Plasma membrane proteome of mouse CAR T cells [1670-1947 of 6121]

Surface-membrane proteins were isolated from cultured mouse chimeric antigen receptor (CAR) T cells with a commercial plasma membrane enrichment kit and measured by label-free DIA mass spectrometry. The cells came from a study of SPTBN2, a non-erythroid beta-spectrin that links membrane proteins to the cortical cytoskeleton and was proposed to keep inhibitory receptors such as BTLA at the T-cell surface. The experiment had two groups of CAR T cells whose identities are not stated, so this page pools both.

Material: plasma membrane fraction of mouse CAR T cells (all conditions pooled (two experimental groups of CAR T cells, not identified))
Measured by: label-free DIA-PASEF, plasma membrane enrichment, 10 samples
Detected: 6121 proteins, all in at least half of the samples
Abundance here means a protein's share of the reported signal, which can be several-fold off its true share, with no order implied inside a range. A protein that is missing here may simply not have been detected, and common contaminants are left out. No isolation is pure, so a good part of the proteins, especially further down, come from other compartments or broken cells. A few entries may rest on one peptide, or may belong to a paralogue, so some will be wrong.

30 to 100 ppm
Aacs (Acetoacetyl-CoA synthetase) | known location: cytoplasm and cytosol
Abcb11 (Bile salt export pump) | known location: apical cell membrane and recycling endosome membrane
Abr (Active breakpoint cluster region-related protein) | known location: cell projection and dendritic spine
Acot2 (Acyl-coenzyme A thioesterase 2, mitochondrial) | known location: mitochondrion
Acsf3 (Malonate--CoA ligase ACSF3, mitochondrial) | known location: mitochondrion
Actr1a (Alpha-centractin) | known location: cytoplasm and cytoskeleton
Acvrl1 (Activin receptor type-1-like) | known location: cell membrane
Adh5 (Alcohol dehydrogenase class-3) | known location: cytoplasm
Akap1 (A-kinase anchor protein 1, mitochondrial) | known location: mitochondrion and endoplasmic reticulum
Aldh1b1 (Aldehyde dehydrogenase X, mitochondrial) | known location: mitochondrion
Ankle2 (Ankyrin repeat and LEM domain-containing protein 2) | known location: endoplasmic reticulum
Anxa1 (Annexin A1) | known location: nucleus and cytoplasm
Ap1g2 (AP-1 complex subunit gamma-like 2) | known location: Golgi and cytoplasmic vesicle membrane
Apaf1 (Apoptotic protease-activating factor 1) | known location: cytoplasm
Apbb1ip (Amyloid beta A4 precursor protein-binding family B member 1-interacting protein) | known location: cell membrane and cell projection
Api5 (Apoptosis inhibitor 5) | known location: nucleus and cytoplasm
Araf (Serine/threonine-protein kinase A-Raf)
Arhgap45 (Rho GTPase-activating protein 45) | known location: cytoplasm and cell projection
Armc1 (Armadillo repeat-containing protein 1) | known location: cytoplasm and mitochondrion
Asah1 (Acid ceramidase) | known location: lysosome and secreted
Atad1 (Outer mitochondrial transmembrane helix translocase) | known location: mitochondrion and peroxisome
Atad3a (ATPase family AAA domain-containing protein 3A) | known location: mitochondrion
Atp10a (Phospholipid-transporting ATPase VA) | known location: cell membrane and endoplasmic reticulum
Atp13a1 (Endoplasmic reticulum transmembrane helix translocase) | known location: endoplasmic reticulum
Atp6v0a2 (V-type proton ATPase 116 kDa subunit a 2) | known location: cell membrane and endosome membrane
Bag6 (Large proline-rich protein BAG6) | known location: cytoplasm and cytosol
Basp1 (Brain acid soluble protein 1) | known location: cell membrane and cell projection
Bcam (Basal cell adhesion molecule) | known location: cell membrane
Bcr (Breakpoint cluster region protein) | known location: postsynaptic density and cell projection
Blvrb (Flavin reductase (NADPH)) | known location: cytoplasm
Bnip1 (Vesicle transport protein SEC20) | known location: endoplasmic reticulum and mitochondrion
Camk2b (Calcium/calmodulin-dependent protein kinase type II subunit beta) | known location: cytoplasm and cytoskeleton
Cbx5 (Chromobox protein homolog 5) | known location: nucleus and chromosome
Ccdc50 (Coiled-coil domain-containing protein 50) | known location: cytoplasm
Ccny (Cyclin-Y) | known location: cell membrane
Cdc123 (Translation initiation factor eIF2 assembly protein) | known location: cytoplasm
Cherp (Calcium homeostasis endoplasmic reticulum protein) | known location: cytoplasm and perinuclear region
Clec2i (C-type lectin domain family 2 member I) | known location: cell membrane
Clhc1 (Clathrin heavy chain linker domain-containing protein 1)
Cnn2 (Calponin-2)
Cnpy3 (Protein canopy homolog 3) | known location: endoplasmic reticulum
Cnpy4 (Protein canopy homolog 4) | known location: secreted
Col6a1 (Collagen alpha-1(VI) chain) | known location: secreted and extracellular space
Cops2 (COP9 signalosome complex subunit 2) | known location: cytoplasm and nucleus
Coro1c (Coronin-1C) | known location: cell membrane and cell projection
Cpne3 (Copine-3) | known location: nucleus and cytoplasm
Creb1 (Cyclic AMP-responsive element-binding protein 1) | known location: nucleus
Cstb (Cystatin-B) | known location: cytoplasm
Cux1 (Homeobox protein cut-like 1) | known location: nucleus
Cyb5r1 (NADH-cytochrome b5 reductase 1) | known location: membrane
Cyfip2 (Cytoplasmic FMR1-interacting protein 2) | known location: cytoplasm and nucleus
Dap3 (Small ribosomal subunit protein mS29) | known location: mitochondrion
Dazap1 (DAZ-associated protein 1) | known location: cytoplasm and nucleus
Dcun1d3 (DCN1-like protein 3) | known location: cell membrane and cytoplasm
Ddx39b (Spliceosome RNA helicase Ddx39b) | known location: nucleus and cytoplasm
Ddx50 (ATP-dependent RNA helicase DDX50) | known location: nucleus and nucleolus
Ddx6 (Probable ATP-dependent RNA helicase DDX6) | known location: cytoplasm and p-body
Dhrs13 (Dehydrogenase/reductase SDR family member 13) | known location: secreted
Dnmt1 (DNA (cytosine-5)-methyltransferase 1) | known location: nucleus and cytoplasm
Eif2ak3 (Eukaryotic translation initiation factor 2-alpha kinase 3) | known location: endoplasmic reticulum
Eif2b4 (Translation initiation factor eIF2B subunit delta) | known location: cytoplasm and cytosol
Eif2s1 (Eukaryotic translation initiation factor 2 subunit 1) | known location: cytoplasm and stress granule
Emc1 (ER membrane protein complex subunit 1) | known location: endoplasmic reticulum
Epb41 (Protein 4.1) | known location: nucleus and cytoplasm
Ergic1 (Endoplasmic reticulum-Golgi intermediate compartment protein 1) | known location: endoplasmic reticulum and Golgi
Fabp5 (Fatty acid-binding protein 5) | known location: cytoplasm and nucleus
FAM120A (Constitutive coactivator of PPAR-gamma-like protein 1) | known location: cytoplasm and cell membrane
Fam20b (Glycosaminoglycan xylosylkinase) | known location: Golgi
Fam234b (Protein FAM234B) | known location: membrane and Golgi
Fau (Ubiquitin-like FUBI-ribosomal protein eS30 fusion protein) | known location: nucleus and cytoplasm
Fcer1g (High affinity immunoglobulin epsilon receptor subunit gamma) | known location: cell membrane
Fdft1 (Squalene synthase) | known location: endoplasmic reticulum
Fhod1 (FH1/FH2 domain-containing protein 1) | known location: cytoplasm and cytosol
Flnc (Filamin-C) | known location: cytoplasm and membrane
Fmr1 (Fragile X messenger ribonucleoprotein 1) | known location: cytoplasm and cytoplasmic ribonucleoprotein granule
Fry (Protein furry homolog) | known location: cytoplasm and cytoskeleton
G3bp1 (Ras GTPase-activating protein-binding protein 1) | known location: cytoplasm and cytosol
G3bp2 (Ras GTPase-activating protein-binding protein 2) | known location: cytoplasm and stress granule
Gabarapl2 (Gamma-aminobutyric acid receptor-associated protein-like 2) | known location: cytoplasmic vesicle and autophagosome
Galns (N-acetylgalactosamine-6-sulfatase) | known location: lysosome
Galnt7 (N-acetylgalactosaminyltransferase 7) | known location: Golgi
Gbp7 (Guanylate-binding protein 7) | known location: cytoplasmic vesicle membrane
Gfpt1 (Glutamine--fructose-6-phosphate aminotransferase [isomerizing] 1)
Gimap3 (GTPase IMAP family member 3) | known location: endoplasmic reticulum
Gimap9 (GTPase IMAP family member 9)
Glb1 (Beta-galactosidase) | known location: lysosome
Glrx3 (Glutaredoxin-3) | known location: cytoplasm and cytosol
Gng2 (Guanine nucleotide-binding protein G(I)/G(S)/G(O) subunit gamma-2) | known location: cell membrane
Gpr55 (G-protein coupled receptor 55) | known location: cell membrane
Gprin3 (G protein-regulated inducer of neurite outgrowth 3)
Grk2 (Beta-adrenergic receptor kinase 1) | known location: cytoplasm and cell membrane
Gstp1 (Glutathione S-transferase P 1) | known location: cytoplasm and mitochondrion
H2ac4/H2ac6/H2ac7/… (Histone H2A type 1-B) | known location: nucleus and chromosome
H2az1/H2az2 (Histone H2A.Z) | known location: nucleus and chromosome
Hdgf (Hepatoma-derived growth factor) | known location: nucleus and cytoplasm
Hpcal1 (Hippocalcin-like protein 1) | known location: membrane
Hsd17b7 (3-keto-steroid reductase/17-beta-hydroxysteroid dehydrogenase 7) | known location: endoplasmic reticulum
Hsdl2 (Hydroxysteroid dehydrogenase-like protein 2) | known location: peroxisome and mitochondrion
Htt (Huntingtin) | known location: cytoplasm and nucleus
Igsf3 (Immunoglobulin superfamily member 3) | known location: membrane
Ik (Protein Red) | known location: nucleus and nucleoplasm
Il10rb (Interleukin-10 receptor subunit beta) | known location: membrane
Il7r (Interleukin-7 receptor subunit alpha) | known location: membrane
Impa2 (Inositol monophosphatase 2) | known location: cytoplasm
Ints6l (Integrator complex subunit 6-like)
Irag2 (Inositol 1,4,5-triphosphate receptor associated 2) | known location: cytoplasm and endoplasmic reticulum
Iscu (Iron-sulfur cluster assembly enzyme ISCU) | known location: mitochondrion
Ivns1abp (Influenza virus NS1A-binding protein homolog) | known location: cytoplasm and cytoskeleton
Kif5b (Kinesin-1 heavy chain) | known location: cytoplasm and cytoskeleton
Klrk1 (NKG2-D type II integral membrane protein) | known location: cell membrane
Kpna3 (Importin subunit alpha-4) | known location: cytoplasm and nucleus
Lias (Lipoyl synthase, mitochondrial) | known location: mitochondrion
Lmf2 (Lipase maturation factor 2) | known location: endoplasmic reticulum
Lpcat4 (Lysophospholipid acyltransferase LPCAT4) | known location: endoplasmic reticulum
Lrrc47 (Leucine-rich repeat-containing protein 47)
Lrrfip1 (Leucine-rich repeat flightless-interacting protein 1) | known location: nucleus and cytoplasm
Lrrk1 (Leucine-rich repeat serine/threonine-protein kinase 1) | known location: cytoplasm and cell membrane
Lta (Lymphotoxin-alpha) | known location: secreted and membrane
Luc7l2 (Putative RNA-binding protein Luc7-like 2) | known location: nucleus and nucleoplasm
Lypla1 (Acyl-protein thioesterase 1) | known location: cytoplasm and cell membrane
Mavs (Mitochondrial antiviral-signaling protein) | known location: mitochondrion and peroxisome
Mfge8 (Lactadherin) | known location: membrane and secreted
Mfsd2a (Sodium-dependent lysophosphatidylcholine symporter 1) | known location: cell membrane and endoplasmic reticulum
Mgat2 (Alpha-1,6-mannosyl-glycoprotein 2-beta-N-acetylglucosaminyltransferase) | known location: Golgi
Mia2 (Melanoma inhibitory activity protein 2) | known location: endoplasmic reticulum
Mia3 (Transport and Golgi organization protein 1 homolog) | known location: endoplasmic reticulum
Mier1 (Mesoderm induction early response protein 1) | known location: nucleus
Mmut (Methylmalonyl-CoA mutase, mitochondrial) | known location: mitochondrion and cytoplasm
Mon2 (Protein MON2 homolog) | known location: early endosome membrane
Mri1 (Methylthioribose-1-phosphate isomerase) | known location: cytoplasm and nucleus
Mrpl37 (Large ribosomal subunit protein mL37) | known location: mitochondrion
Mrpl44 (Large ribosomal subunit protein mL44) | known location: mitochondrion
Mrpl46 (Large ribosomal subunit protein mL46) | known location: mitochondrion
Mrpl50 (Large ribosomal subunit protein mL50) | known location: mitochondrion
Mrpl58 (Large ribosomal subunit protein mL62) | known location: mitochondrion
Mrps25 (Small ribosomal subunit protein mS25) | known location: mitochondrion
Msmo1 (Methylsterol monooxygenase 1) | known location: endoplasmic reticulum
Mta2 (Metastasis-associated protein MTA2) | known location: nucleus
Mtatp8 (ATP synthase F(0) complex subunit 8) | known location: mitochondrion
Mtco1 (Cytochrome c oxidase subunit 1) | known location: mitochondrion
Mtpn (Myotrophin) | known location: cytoplasm and nucleus
Myo10 (Unconventional myosin-X) | known location: cytoplasm and cytosol
Myo9b (Unconventional myosin-IXb) | known location: cytoplasm and cell cortex
Naa10 (N-alpha-acetyltransferase 10) | known location: cytoplasm and nucleus
Naca (Nascent polypeptide-associated complex subunit alpha, muscle-specific form) | known location: cytoplasm and nucleus
Napg (Gamma-soluble NSF attachment protein) | known location: membrane and Golgi
Nars2 (Asparaginyl-tRNA synthetase) | known location: mitochondrion
Ndufa13 (NADH dehydrogenase [ubiquinone] 1 alpha subcomplex subunit 13) | known location: mitochondrion and nucleus
Ndufaf2 (NADH dehydrogenase [ubiquinone] 1 alpha subcomplex assembly factor 2) | known location: mitochondrion
Ndufs3 (NADH dehydrogenase [ubiquinone] iron-sulfur protein 3, mitochondrial) | known location: mitochondrion
Ndufv2 (NADH dehydrogenase [ubiquinone] flavoprotein 2, mitochondrial) | known location: mitochondrion
Nedd9 (Enhancer of filamentation 1) | known location: cytoplasm and cell cortex
Nfkb2 (Nuclear factor NF-kappa-B p100 subunit) | known location: nucleus and cytoplasm
Nmt1 (Glycylpeptide N-tetradecanoyltransferase 1) | known location: cytoplasm and cytosol
Noc2l (Nucleolar complex protein 2 homolog) | known location: nucleus and nucleoplasm
Nop56 (Nucleolar protein 56) | known location: nucleus and nucleolus
Npepps (Puromycin-sensitive aminopeptidase) | known location: cytoplasm and cytosol
Nrp1 (Neuropilin-1) | known location: mitochondrion and cell membrane
Nucb2 (Nucleobindin-2) | known location: cytoplasm and perikaryon
Nup214 (Nuclear pore complex protein Nup214) | known location: nucleus and nuclear pore complex
P04212 (T-cell receptor beta chain V region LB2)
P04214 (T-cell receptor beta chain V region E1)
Pank4 (4'-phosphopantetheine phosphatase) | known location: cytoplasm
Pde4a (3',5'-cyclic-AMP phosphodiesterase 4A) | known location: cytoplasm and cytosol
Pds5a (Sister chromatid cohesion protein PDS5 homolog A) | known location: nucleus
Pdxdc1 (Pyridoxal-dependent decarboxylase domain-containing protein 1)
Pkn1 (Serine/threonine-protein kinase N1) | known location: cytoplasm and nucleus
Pkp1 (Plakophilin-1) | known location: nucleus and cytoplasm
Plaat3 (Phospholipase A and acyltransferase 3) | known location: cell membrane and cytoplasm
Plcg2 (1-phosphatidylinositol 4,5-bisphosphate phosphodiesterase gamma-2) | known location: membrane raft
Plekho2 (Pleckstrin homology domain-containing family O member 2)
Pold1 (DNA polymerase delta catalytic subunit) | known location: nucleus
Polr2b (DNA-directed RNA polymerase II subunit RPB2) | known location: nucleus
Ppif (Peptidyl-prolyl cis-trans isomerase F, mitochondrial) | known location: mitochondrion
Ppp1r12a (Protein phosphatase 1 regulatory subunit 12A) | known location: cytoplasm and cytoskeleton
Ppp2cb (Serine/threonine-protein phosphatase 2A catalytic subunit beta isoform) | known location: cytoplasm and nucleus
Ppp3ca (Protein phosphatase 3 catalytic subunit alpha) | known location: cytoplasm and cell membrane
Prep (Prolyl endopeptidase) | known location: cytoplasm
Prkd2 (Serine/threonine-protein kinase D2) | known location: cytoplasm and cell membrane
Prpf31 (U4/U6 small nuclear ribonucleoprotein Prp31) | known location: nucleus and cajal body
Prpf8 (Pre-mRNA-processing-splicing factor 8) | known location: nucleus
Psmd6 (26S proteasome non-ATPase regulatory subunit 6)
Ptges2 (Prostaglandin E synthase 2) | known location: Golgi and nucleus
Ptma (Prothymosin alpha) | known location: nucleus
Ptprv (Receptor-type tyrosine-protein phosphatase V) | known location: membrane
Rab3gap1 (Rab3 GTPase-activating protein catalytic subunit) | known location: cytoplasm and endoplasmic reticulum
Rap2b (Ras-related protein Rap-2b) | known location: recycling endosome membrane
Raver1 (Ribonucleoprotein PTB-binding 1) | known location: nucleus and cytoplasm
Rbm8a (RNA-binding protein 8A) | known location: nucleus and cytoplasm
Rdh14 (Retinol dehydrogenase 14)
Reck (Reversion-inducing cysteine-rich protein with Kazal motifs) | known location: cell membrane
Retreg2 (Reticulophagy regulator 2) | known location: endoplasmic reticulum
Retreg3 (Reticulophagy regulator 3) | known location: endoplasmic reticulum
Rfc4 (Replication factor C subunit 4) | known location: nucleus
Rock1 (Rho-associated protein kinase 1) | known location: cytoplasm and cytoskeleton
Rpl13a (Large ribosomal subunit protein uL13) | known location: cytoplasm
Rpl26 (Large ribosomal subunit protein uL24) | known location: cytoplasm
Rpl29 (Large ribosomal subunit protein eL29) | known location: cytoplasm
Rpl30 (Large ribosomal subunit protein eL30) | known location: cytoplasm
Rpl31 (Large ribosomal subunit protein eL31) | known location: cytoplasm
Rpl9 (Large ribosomal subunit protein uL6) | known location: cytoplasm
Rps29 (Small ribosomal subunit protein uS14) | known location: cytoplasm and cytosol
Rrp1 (Ribosomal RNA processing protein 1 homolog A) | known location: nucleus and nucleolus
S100a11 (Protein S100-A11) | known location: cytoplasm and nucleus
Sar1b (Small COPII coat GTPase SAR1B) | known location: endoplasmic reticulum and Golgi
Scarb1 (Scavenger receptor class B member 1) | known location: cell membrane and membrane
Sec11c (Signal peptidase complex catalytic subunit SEC11C) | known location: endoplasmic reticulum
Sec31a (Protein transport protein Sec31A) | known location: cytoplasm and cytoplasmic vesicle
Sec62 (Translocation protein SEC62) | known location: endoplasmic reticulum
Selenof (Selenoprotein F) | known location: endoplasmic reticulum
Septin1 (Septin-1) | known location: cytoplasm and cytoskeleton
Sf3b3 (Splicing factor 3B subunit 3) | known location: nucleus
Sgpp1 (Sphingosine-1-phosphate phosphatase 1) | known location: endoplasmic reticulum and cell membrane
Shisa3 (Protein shisa-3 homolog) | known location: endoplasmic reticulum
Sipa1 (Signal-induced proliferation-associated protein 1) | known location: nucleus and cytoplasm
Skap1 (Src kinase-associated phosphoprotein 1) | known location: cytoplasm and nucleus
Slc23a2 (Solute carrier family 23 member 2) | known location: cell membrane
Slc30a1 (Proton-coupled zinc antiporter SLC30A1) | known location: cell membrane and basolateral cell membrane
Slc5a3 (Sodium/myo-inositol cotransporter) | known location: apical cell membrane and basolateral cell membrane
Slco3a1 (Solute carrier organic anion transporter family member 3A1) | known location: basolateral cell membrane and apical cell membrane
Slirp (SRA stem-loop-interacting RNA-binding protein, mitochondrial) | known location: mitochondrion and nucleus
Smarca5 (SWI/SNF-related matrix-associated actin-dependent regulator of chromatin subfamily A member 5) | known location: nucleus and chromosome
Snrpa (U1 small nuclear ribonucleoprotein A) | known location: nucleus
Snx27 (Sorting nexin-27) | known location: early endosome membrane and cytoplasm
Snx3 (Sorting nexin-3) | known location: early endosome and cytoplasmic vesicle
Snx5 (Sorting nexin-5) | known location: endosome and early endosome
Srsf5 (Serine/arginine-rich splicing factor 5) | known location: nucleus
Srsf6 (Serine/arginine-rich splicing factor 6) | known location: nucleus
Stk3 (Serine/threonine-protein kinase 3) | known location: cytoplasm and nucleus
Strip1 (Striatin-interacting protein 1) | known location: cytoplasm
Strn4 (Striatin-4) | known location: cytoplasm and membrane
Stx4 (Syntaxin-4) | known location: cell membrane and cell projection
Sumf2 (Inactive C-alpha-formylglycine-generating enzyme 2) | known location: endoplasmic reticulum
Suox (Sulfite oxidase, mitochondrial) | known location: mitochondrion
Supv3l1 (ATP-dependent RNA helicase SUPV3L1, mitochondrial) | known location: nucleus and mitochondrion
Sympk (Symplekin) | known location: cytoplasm and cytoskeleton
Syvn1 (E3 ubiquitin-protein ligase synoviolin) | known location: endoplasmic reticulum
Taldo1 (Transaldolase) | known location: nucleus and cytoplasm
Tgfbr1 (TGF-beta receptor type-1) | known location: cell membrane and cell junction
Them6 (Protein THEM6) | known location: secreted
Thumpd3 (tRNA (guanine(6)-N(2))-methyltransferase THUMP3) | known location: cytoplasm
Timm23 (Mitochondrial import inner membrane translocase subunit Tim23) | known location: mitochondrion
Tk1 (Thymidine kinase, cytosolic) | known location: cytoplasm
Tma7 (Translation machinery-associated protein 7)
Tmc8 (Transmembrane channel-like protein 8) | known location: endoplasmic reticulum and Golgi
Tmx2 (Thioredoxin-related transmembrane protein 2) | known location: endoplasmic reticulum and mitochondrion
Tnfsf9 (Tumor necrosis factor ligand superfamily member 9) | known location: membrane
Tnip1 (TNFAIP3-interacting protein 1) | known location: cytoplasm and nucleus
Tpd52l2 (Tumor protein D54)
Tpp2 (Tripeptidyl-peptidase 2) | known location: cytoplasm and nucleus
Trappc12 (Trafficking protein particle complex subunit 12) | known location: endoplasmic reticulum and nucleus
Trim12a (Tripartite motif-containing protein 12A) | known location: cytoplasm
Trmt11 (tRNA (guanine(10)-N(2))-methyltransferase TRMT11) | known location: cytoplasm
Txn2 (Thioredoxin, mitochondrial) | known location: mitochondrion
Txnip (Thioredoxin-interacting protein) | known location: cytoplasm
Txnrd1 (Thioredoxin reductase 1, cytoplasmic) | known location: cytoplasm
Tyw1 (S-adenosyl-L-methionine-dependent tRNA 4-demethylwyosine synthase TYW1)
Uba2 (SUMO-activating enzyme subunit 2) | known location: cytoplasm and nucleus
Uba6 (Ubiquitin-like modifier-activating enzyme 6)
Ubap2 (Ubiquitin-associated protein 2) | known location: nucleus and chromosome
Ube2c (Ubiquitin-conjugating enzyme E2 C)
Ube2v1 (Ubiquitin-conjugating enzyme E2 variant 1) | known location: nucleus
Ube3a (Ubiquitin-protein ligase E3A) | known location: cytoplasm and nucleus
Ubxn1 (UBX domain-containing protein 1) | known location: cytoplasm
Ubxn4 (UBX domain-containing protein 4) | known location: endoplasmic reticulum and nucleus
Uchl5 (Ubiquitin carboxyl-terminal hydrolase isozyme L5) | known location: cytoplasm and nucleus
Unc13d (Protein unc-13 homolog D) | known location: cytoplasm and membrane
Upf1 (Regulator of nonsense transcripts 1) | known location: cytoplasm and p-body
Usp24 (Ubiquitin carboxyl-terminal hydrolase 24)
Vma22 (Vacuolar ATPase assembly protein VMA22) | known location: endosome and lysosome
Vps26b (Vacuolar protein sorting-associated protein 26B) | known location: cytoplasm and membrane
Vti1b (Vesicle transport through interaction with t-SNAREs homolog 1B) | known location: early endosome membrane and late endosome membrane
Wars1 (Tryptophan--tRNA ligase, cytoplasmic) | known location: cytoplasm
Wdr26 (WD repeat-containing protein 26) | known location: cytoplasm and nucleus
Ybx1 (Y-box-binding protein 1) | known location: cytoplasm and nucleus
Ywhag (14-3-3 protein gamma) | known location: cytoplasm and cytosol
Zcchc8 (Zinc finger CCHC domain-containing protein 8) | known location: nucleus and nucleoplasm
Znf207 (BUB3-interacting and GLEBS motif-containing protein ZNF207) | known location: nucleus and chromosome